== P4H1 (Prolyl 4-hydroxylase 1) in Arabidopsis thaliana ==

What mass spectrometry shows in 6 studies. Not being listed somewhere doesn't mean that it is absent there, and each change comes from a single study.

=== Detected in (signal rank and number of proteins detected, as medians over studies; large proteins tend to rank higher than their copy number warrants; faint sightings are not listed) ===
cell suspension culture | rank 2500 of 4800 (1 study)
root | rank 3100 of 7100 (4 studies, 2300 to 5100)

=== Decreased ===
imbibed (48 h) vs after-ripened seeds, monosomal fraction, in seeds of Arabidopsis thaliana accession Col-0: 3.1x (n=3)
imbibed (48 h) vs after-ripened seeds, monosomal fraction, in seeds of Arabidopsis thaliana accession Cvi-0: 6.8x (n=3)